Pus7, Pseudouridylate synthase 7 homolog in Drosophila melanogaster

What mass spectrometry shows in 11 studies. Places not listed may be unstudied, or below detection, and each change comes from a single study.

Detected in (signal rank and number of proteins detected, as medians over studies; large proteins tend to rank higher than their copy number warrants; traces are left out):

  prepupa	#660 of 6900 (1 study)
  larva	#1300 of 5100 (2 studies, 730 to 1800)
  embryo	#710 of 1600 (1 study)
  preblastoderm embryo extract	#1300 of 2500 (1 study)
  S2R+ cells	#2000 of 4200 (1 study)
  testis	#2400 of 5700 (1 study)
  head	#3800 of 5800 (2 studies, 3300 to 4200)

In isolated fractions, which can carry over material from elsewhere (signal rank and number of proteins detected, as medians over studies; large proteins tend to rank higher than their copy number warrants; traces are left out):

  L2-4 cells, chromatin	#1000 of 3400 (1 study)

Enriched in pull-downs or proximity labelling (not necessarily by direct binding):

  UV crosslinked vs non-crosslinked [oligo-dT polyA+ RNA pull-downs from Drosophila S2 cells]: 8.4x (n=3)
  formaldehyde crosslinked vs non-crosslinked [oligo-dT polyA+ RNA pull-downs from Drosophila S2 cells]: 17x (n=3)

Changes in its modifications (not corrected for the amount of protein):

  K164 SUMOylation (diGly remnant on lysine) (Q9VSK9): 6xHis-SUMO-TR pull-down vs wild-type control pull-down [ovaries of adult Drosophila melanogaster, Ni-affinity purified and K-GG enriched]: quantified only in His-SUMO (n=3)